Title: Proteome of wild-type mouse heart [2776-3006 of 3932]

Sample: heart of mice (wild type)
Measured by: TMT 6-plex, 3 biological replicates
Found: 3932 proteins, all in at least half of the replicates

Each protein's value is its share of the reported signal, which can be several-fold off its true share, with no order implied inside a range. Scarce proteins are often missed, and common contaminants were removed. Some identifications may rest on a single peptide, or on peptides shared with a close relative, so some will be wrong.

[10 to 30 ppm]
Ablim1 (Actin-binding LIM protein 1)
Ablim3 (Actin-binding LIM protein 3)
Acin1 (Apoptotic chromatin condensation inducer in the nucleus)
Adamtsl5 (ADAMTS-like 5)
Alg13 (UDP-N-acetylglucosamine transferase subunit ALG13)
Alpk2 (Alpha-protein kinase 2)
Ap1m1 (AP-1 complex subunit mu-1)
Ap2s1 (AP-2 complex subunit sigma)
Ap3d1 (AP-3 complex subunit delta-1)
Apbb1 (Amyloid beta A4 precursor protein-binding family B member 1)
Aplp2 (Amyloid-like protein 2)
Apob (Apolipoprotein B-100)
Apoc2 (Apolipoprotein C-II)
Araf (Serine/threonine-protein kinase A-Raf)
Arfgef2 (Brefeldin A-inhibited guanine nucleotide-exchange protein 2)
Arhgap17 (Rho GTPase-activating protein 17)
Arl1 (ADP-ribosylation factor-like protein 1)
Arvcf (Splicing regulator ARVCF)
Ash1l (Histone-lysine N-methyltransferase ASH1L)
Atp1b2 (Sodium/potassium-transporting ATPase subunit beta-2)
Atp5a1 (ATP synthase subunit alpha)
Atpaf2 (ATP synthase mitochondrial F1 complex assembly factor 2)
Bicd2 (Protein bicaudal D homolog 2)
Camk2a (Calcium/calmodulin-dependent protein kinase type II subunit alpha)
Capn7 (Calpain-7)
Carm1 (Histone-arginine methyltransferase CARM1)
Ccar1 (Cell division cycle and apoptosis regulator protein 1)
Cdc26 (Anaphase-promoting complex subunit CDC26)
Cdc37l1 (Hsp90 co-chaperone Cdc37-like 1)
Cdkn2c (Cyclin-dependent kinase 4 inhibitor C)
Chd4 (Chromodomain-helicase-DNA-binding protein 4)
Chmp7 (Charged multivesicular body protein 7)
Commd3 (COMM domain-containing protein 3)
Commd6 (COMM domain-containing protein 6)
Cpeb2 (Cytoplasmic polyadenylation element-binding protein 2)
Creld1 (Protein disulfide isomerase Creld1)
Csnk1e (Casein kinase I isoform epsilon)
Cspg4 (Chondroitin sulfate proteoglycan 4)
Cuta (Protein CutA)
Cyfip1 (Cytoplasmic FMR1-interacting protein 1)
D3Ertd751e (UPF0462 protein C4orf33 homolog)
Dcaf11 (DDB1- and CUL4-associated factor 11)
Dcaf6 (DDB1- and CUL4-associated factor 6)
Ddx17 (DEAD (Asp-Glu-Ala-Asp) box polypeptide 17, isoform CRA_a)
Ddx21 (Nucleolar RNA helicase 2)
Ddx3y (ATP-dependent RNA helicase DDX3Y)
Derl1 (Derlin-1)
Dgke (Diacylglycerol kinase epsilon)
Dip2c (Disco-interacting protein 2 homolog C)
Dpp9 (Dipeptidyl peptidase 9)
Dynll1 (Dynein light chain 1, cytoplasmic)
Edc4 (Enhancer of mRNA decapping 4, isoform CRA_b)
Eef1e1 (Eukaryotic translation elongation factor 1 epsilon-1)
Efemp1 (EGF-containing fibulin-like extracellular matrix protein 1)
Eif2b3 (Eukaryotic translation initiation factor 2B, subunit 3)
Eif2b5 (Translation initiation factor eIF2B subunit epsilon)
Emcn (Endomucin)
Eps15 (Epidermal growth factor receptor substrate 15)
Exoc4 (Exocyst complex component 4)
Exosc1 (Exosome complex component CSL4)
Faf2 (FAS-associated factor 2)
Fam213a (Redox-regulatory protein FAM213A)
Fcho2 (F-BAR domain only protein 2)
Fdps (Farnesyl pyrophosphate synthase)
Fdx2 (Ferredoxin-2, mitochondrial)
Fhl3 (Four and a half LIM domains protein 3)
Fitm2 (Acyl-coenzyme A diphosphatase FITM2)
Fmc1 (Protein FMC1 homolog)
Fxr2 (Fragile X mental retardation syndrome-related protein 2)
G6pdx (Glucose-6-phosphate 1-dehydrogenase X)
Gfus (GDP-L-fucose synthase)
Git1 (ARF GTPase-activating protein GIT1)
Gm20671 (Predicted gene 20671)
Gm45837 (Phosphodiesterase)
Gm4788 (Predicted gene 4788)
Gmppa (Mannose-1-phosphate guanylyltransferase regulatory subunit alpha)
Gna13 (Guanine nucleotide-binding protein subunit alpha-13)
Gpihbp1 (Glycosylphosphatidylinositol-anchored high density lipoprotein-binding protein 1)
Gpkow (G-patch domain and KOW motifs-containing protein)
Grin2a (Glutamate receptor ionotropic, NMDA 2A)
H2-Q10 (H-2 class I histocompatibility antigen, Q10 alpha chain)
H2bc21 (Histone H2B type 2-E)
Hacd1 (Very-long-chain (3R)-3-hydroxyacyl-CoA dehydratase 1)
Hax1 (HCLS1-associated protein X-1)
Hcfc1 (Host cell factor 1)
Herc4 (Probable E3 ubiquitin-protein ligase HERC4)
Hmgn5 (High mobility group nucleosome-binding domain-containing protein 5)
Hnrnph1 (Heterogeneous nuclear ribonucleoprotein H)
Hnrnph3 (Heterogeneous nuclear ribonucleoprotein H3)
Hs1bp3 (HCLS1-binding protein 3)
Hsd11b1 (11-beta-hydroxysteroid dehydrogenase 1)
Hsdl1 (Inactive hydroxysteroid dehydrogenase-like protein 1)
Icam1 (Intercellular adhesion molecule 1)
Igf2bp2 (Insulin-like growth factor 2 mRNA-binding protein 2)
Igfbp7 (Insulin-like growth factor-binding protein 7)
Ilkap (Integrin-linked kinase-associated serine/threonine phosphatase 2C)
Ilvbl (2-hydroxyacyl-CoA lyase 2)
Itsn1 (Intersectin-1)
Katnal1 (Katanin p60 ATPase-containing subunit A-like 1)
Khdrbs3 (KH domain-containing, RNA-binding, signal transduction-associated protein 3)
Khk (Ketohexokinase)
Kras (GTPase KRas)
Lancl1 (Glutathione S-transferase LANCL1)
Lgmn (Legumain)
Lipe (Hormone-sensitive lipase)
Lmod1 (Leiomodin-1)
Lnpk (Endoplasmic reticulum junction formation protein lunapark)
Lrch3 (Leucine-rich repeat and calponin homology domain-containing protein 3)
Lrrc40 (Leucine-rich repeat-containing protein 40)
Lsm12 (Protein LSM12)
Lxn (Latexin)
Lyar (Cell growth-regulating nucleolar protein)
Marchf5 (E3 ubiquitin-protein ligase MARCHF5)
Mcpt4 (Mast cell protease 4)
Meak7 (MTOR-associated protein MEAK7)
Mlec (Malectin)
Mlst8 (Target of rapamycin complex subunit LST8)
Mpp1 (55 kDa erythrocyte membrane protein)
Mpp7 (MAGUK p55 subfamily member 7)
Mrps36 (28S ribosomal protein S36, mitochondrial)
Mtor (Serine/threonine-protein kinase mTOR)
Mup8 (Major urinary protein 5)
Myg1 (MYG1 exonuclease)
Naa35 (N-alpha-acetyltransferase 35, NatC auxiliary subunit)
Napg (Gamma-soluble NSF attachment protein)
Ncam1 (Neural cell adhesion molecule 1)
Necap1 (Adaptin ear-binding coat-associated protein 1)
Nfyc (Nuclear transcription factor Y subunit gamma)
Nif3l1 (NIF3-like protein 1)
Nme1 (Nucleoside diphosphate kinase A)
Nmi (N-myc-interactor)
Nos1ap (Carboxyl-terminal PDZ ligand of neuronal nitric oxide synthase protein)
Nr3c1 (Glucocorticoid receptor)
Nub1 (NEDD8 ultimate buster 1)
Nudt16 (U8 snoRNA-decapping enzyme)
Nup37 (Nucleoporin Nup37)
Optn (Optineurin)
Paip1 (Polyadenylate-binding protein-interacting protein 1)
Pfas (Phosphoribosylformylglycinamidine synthase)
Pgam5 (Serine/threonine-protein phosphatase PGAM5, mitochondrial)
Pglyrp2 (N-acetylmuramoyl-L-alanine amidase)
Phka1 (Phosphorylase b kinase regulatory subunit alpha, skeletal muscle isoform)
Pitpnb (Phosphatidylinositol transfer protein beta isoform)
Ppil3 (Peptidyl-prolyl cis-trans isomerase-like 3)
Ppm1j (Protein phosphatase 1J)
Ppp1r21 (Protein phosphatase 1 regulatory subunit 21)
Ppp2r2c (Serine/threonine-protein phosphatase 2A 55 kDa regulatory subunit B gamma isoform)
Prkaa1 (5'-AMP-activated protein kinase catalytic subunit alpha-1)
Prmt1 (Protein arginine N-methyltransferase 1)
Prpf8 (Pre-mRNA-processing-splicing factor 8)
Prrc2c (Protein PRRC2C)
Psme3 (Proteasome activator complex subunit 3)
Psme4 (Proteasome activator complex subunit 4)
Ptbp3 (Polypyrimidine tract-binding protein 3)
Ptgis (Prostacyclin synthase)
Ptgs1 (Prostaglandin G/H synthase 1)
Ptpn23 (Tyrosine-protein phosphatase non-receptor type 23)
Ptprm (Receptor-type tyrosine-protein phosphatase mu)
Pum1 (Pumilio homolog 1)
Pvalb (Parvalbumin alpha)
Pxdn (Peroxidasin homolog)
Pycard (Apoptosis-associated speck-like protein containing a CARD)
Rab24 (Ras-related protein Rab-24)
Ralb (Ras-related protein Ral-B)
Rap1a (Ras-related protein Rap-1A)
Rap2c (Ras-related protein Rap-2c)
Rbbp7 (Histone-binding protein RBBP7)
Rbms3 (RNA-binding motif, single-stranded-interacting protein 3)
Rbp7 (Retinoid-binding protein 7)
Retn (Resistin)
Rgsl1 (Regulator of G-protein-signaling-like 1)
Rilpl1 (RILP-like protein 1)
Rpa1 (Replication protein A 70 kDa DNA-binding subunit)
Rps27 (Small ribosomal subunit protein eS27)
Rps27l (Small ribosomal subunit protein eS27-like)
Rtn3 (Reticulon-3)
Rufy3 (Protein RUFY3)
S100a6 (Protein S100-A6)
Scamp1 (Secretory carrier-associated membrane protein 1)
Scn5a (Sodium channel protein)
Selenop (Selenoprotein P)
Senp8 (Sentrin-specific protease 8)
Sept11 (Septin 11, isoform CRA_b)
Serac1 (Protein SERAC1)
Setd7 (Histone-lysine N-methyltransferase SETD7)
Sh3bgrl3 (SH3 domain-binding glutamic acid-rich-like protein 3)
Slc27a4 (Long-chain fatty acid transport protein 4)
Slc35a2 (UDP-galactose translocator)
Slfn5 (Schlafen family member 5)
Smap (Small acidic protein)
Smim26 (Gene model 561, (NCBI))
Smim4 (Small integral membrane protein 4)
Smoc2 (SPARC-related modular calcium-binding protein 2)
Smyd5 (Protein-lysine N-trimethyltransferase SMYD5)
Snap23 (Synaptosomal-associated protein)
Snap29 (Synaptosomal-associated protein 29)
Specc1l (Cytospin-A)
Stard7 (StAR-related lipid transfer protein 7, mitochondrial)
Strn (Striatin)
Stx16 (Syntaxin-16)
Sumo3 (Small ubiquitin-related modifier 3)
Tax1bp1 (Tax1-binding protein 1 homolog)
Tesc (Calcineurin B homologous protein 3)
Tfb1m (Dimethyladenosine transferase 1, mitochondrial)
Thoc3 (THO complex subunit 3)
Timm22 (Mitochondrial import inner membrane translocase subunit Tim22)
Tkfc (Triokinase/FMN cyclase)
Tmed7 (Transmembrane p24-trafficking protein 7)
Tmem120a (Transmembrane protein 120A)
Tmem161a (Transmembrane protein 161A)
Tmem177 (Transmembrane protein 177)
Tmem201 (Transmembrane protein 201)
Tmem214 (Transmembrane protein 214)
Tmem41b (Transmembrane protein 41B)
Tnpo1 (Transportin-1)
Trabd (TraB domain-containing protein)
Trank1 (TPR and ankyrin repeat-containing protein 1)
Ttc1 (Tetratricopeptide repeat protein 1)
Ttll12 (Tubulin--tyrosine ligase-like protein 12)
Txnrd3 (Thioredoxin reductase 3)
U2surp (U2 snRNP-associated SURP motif-containing protein)
Uap1l1 (UDP-N-acetylhexosamine pyrophosphorylase-like protein 1)
Uba5 (Ubiquitin-like modifier-activating enzyme 5)
Ube2f (NEDD8-conjugating enzyme UBE2F)
Uqcc3 (Ubiquinol-cytochrome-c reductase complex assembly factor 3)
Vamp2 (Vesicle-associated membrane protein 2)
Vps54 (Vacuolar protein sorting-associated protein 54)
Vta1 (Vacuolar protein sorting-associated protein VTA1 homolog)
Yif1b (Protein YIF1B)
Yy1 (Transcriptional repressor protein YY1)
Zfp658 (Zinc finger protein 658)